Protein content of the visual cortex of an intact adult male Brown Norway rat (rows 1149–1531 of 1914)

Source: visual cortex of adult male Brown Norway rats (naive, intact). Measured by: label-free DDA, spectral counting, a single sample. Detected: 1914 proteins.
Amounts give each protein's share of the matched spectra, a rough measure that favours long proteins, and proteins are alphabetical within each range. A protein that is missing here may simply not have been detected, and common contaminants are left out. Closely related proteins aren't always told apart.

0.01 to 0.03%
* Abhd14b
* Abi2
* Acadl
* Acads
* Acadvl
* Acan
* Acbd6
* Acp1
* Acsbg1
* Acss1
* Actl6b
* Actr3b
* Adissp
* Adrm1
* Adsl
* Adss2
* Agl
* Agt
* Ahcyl2
* Ak3
* Akt1s1_predicted
* Alcam
* Alyref
* Ank3
* Anp32e
* Anxa4
* Ap2s1
* Apoh
* Aprt
* Arcn1
* Arfip2
* Arl3
* Arpc3_predicted
* Arpc4
* Arpp19
* Arsb
* Asmtl
* Atcay
* Atp5mf
* Atxn2l
* Bclaf1
* Bdh1
* Begain
* Bola1
* Bola2l2
* Btbd17
* C2cd4c
* Cacnb3
* Cadm1
* Calu
* Camkk2
* Canx
* Capn2
* Carmil2
* Cbx5
* Ccdc43
* Ccdc6
* Ccsap
* Cdh13
* Cdkn1b
* Cenpv
* Chl1
* Chmp1a
* Chmp3
* Cisd1
* Clip1
* Clpp
* Clybl
* Cmpk2
* Cnbp
* Coa6
* Cops5
* Cops7a
* Cops8
* Coro7
* Cox6c2
* Cox7a2
* Crip1
* Cryab
* Ctnna2
* Ctnnd1
* Ctsa
* Custos
* Cyc1
* Dag1
* Dazap1
* Dcps
* Ddx39b
* Denr
* Dlgap1
* Dlgap2
* Dlgap3
* Dlgap4
* Dnaja3
* Dnajb1
* Dnph1
* Eci1
* Ehd1
* Eif1
* Eif2s1
* Eif3a
* Eif3f
* Eif3h
* Eif4a2
* Elavl3
* Enpp6
* Ephx2
* Epm2aip1
* Epn2
* Eprs1
* Fahd1
* Fam107a
* Fam114a2
* Fam98b
* Fbxl16
* Fga
* Fgg
* Fhit
* Fis1
* Fsd1
* Fth1
* G2
* Gaa
* Gabarapl2
* Gamt
* Gart
* Gbl
* Gc
* Gdap1l1
* Get3
* Gga1
* Gga3
* Gla
* Glrx
* Glrx3
* Glrx5
* Gnai1
* Gnaq
* Gng12
* Gng13
* Gng2
* Gng4
* Gpd2
* Gpr158
* Gpsm1
* Grcc10
* Grn
* Gsr
* Gsta6
* Gyg1
* H1-0
* Habp4
* Hadhb
* Hax1
* Hdac6
* Hdgfl3
* Hdhd2
* Hmga1
* Hmgcl
* Hmgcs1
* Hnrnph1
* Hnrnph3
* Hpcal4
* Hrg
* Hspa2
* Hspa4l_predicted
* Iah1
* Igbp1
* Igh-1a
* Impdh2
* Iscu
* Isyna1
* Kgd4
* Khdrbs3
* Kiaa1549
* Kpna3
* Kpnb1
* Kras
* Lgals1
* Lgalsl
* Lhpp
* Lrrc73
* Luc7l2
* Luc7l3
* Lypla2
* Lztfl1
* Macroh2a1
* Man2c1
* Map6d1
* Mapk10
* Mapk3
* Mcrip1
* Mcts1
* Mecr
* Mesd
* Metap2
* Mgll
* Mix23
* Mog
* Mpp1
* Mt-co2
* Mug5
* Myg1
* Nadk2
* Naga
* Ncoa5
* Ndrg4
* Ndufa12
* Ndufa5
* Ndufa6
* Ndufb11
* Ndufb4
* Ndufb9
* Ndufs6-ps1
* Ndufv3-ps1
* Nfs1
* Nherf2
* Nid1
* Nid2
* Nisch
* Nlgn3
* Nova1
* Nucb2
* Nudt11
* Nudt21
* Nudt5
* Nutf2
* Otud6b
* Oxsm
* P20759 (Ig gamma-1 chain C region)
* P33monox
* Pafah1b3
* Pakap
* Pcnp
* Pdcd6
* Pde2a
* Pfkl
* Pgm2l1
* Pgrmc1
* Pip5k1c
* Pithd1
* Pkia
* Plbd2
* Pld3
* Plg
* Pmch
* Pmpcb
* Pnma8b
* Pnn
* Ppp1cb
* Ppp1r11
* Ppp2r5e
* Ppp3r1
* Ppp6c
* Prkar1b
* Prnp
* Prpsap2
* Prrt3
* Prune1
* Prxl2b
* Psmb1
* Psmb2
* Psmb3
* Psmb4
* Psmd14
* Psmd3
* Psmd9
* Psmf1
* Ptgds
* Ptk2b
* Ptn
* Ptpa
* Puf60
* Q6LED0 (Histone H3.1)
* Rab1b
* Rab3c
* Rab5c
* Rac1
* Rae1
* Ranbp3
* Rapgef2
* Rbfox3
* Rbm3
* Rbm39
* Rbm8a
* rCG_19928
* rCG_20857
* rCG_27939
* rCG_28869
* rCG_49687
* rCG_63207
* Rcn1
* Relch
* Reps1
* Reps2
* Rexo2
* Rheb
* Rilpl1
* Rpl12
* Rpl24
* Rpl27
* Rpl31
* Rpl8
* Rplp0
* Rps12l4
* Rps15
* Rps24
* Rps3
* Rps6
* Rras2
* Rtn3
* Sarnp
* Sdcbp
* Selenom
* Serpina3n
* Sez6l2
* Sf3a3
* Sf3b3
* Sh3bgrl
* Skic8
* Slc12a5
* Slk
* Sncg
* Snrpd2
* Sntb1
* Snx15
* Snx27
* Spryd4
* Sqstm1
* Srm
* Srsf6
* Ssb
* Sst
* Stk24
* Stx12
* Syap1
* Syncrip
* Syp
* Tagln2
* Tars1
* Tbc1d10b
* Tbcel
* Tcea1
* Them4
* Thtpa
* Timm13
* Timm8a
* Tmem132b
* Tomm34
* Tpm2
* Tppp3
* Tpr
* Trappc3
* Triap1
* Trim3
* Trim32
* Tsc22d3
* Tsg101
* Tsnax
* Tst
* Tstd3
* Ttr
* Txndc12
* Txndc17
* U2af1
* Ube2o
* Ube2v1l1
* Ubxn1
* Ufc1
* Ufd1
* Umps
* Upf1
* Uso1
* Vapa
* Vbp1
* Vcpip1
* Vps28
* Vtn
* Wbp11
* Wdr13
* Wdr54
* Yjefn3
* Zranb2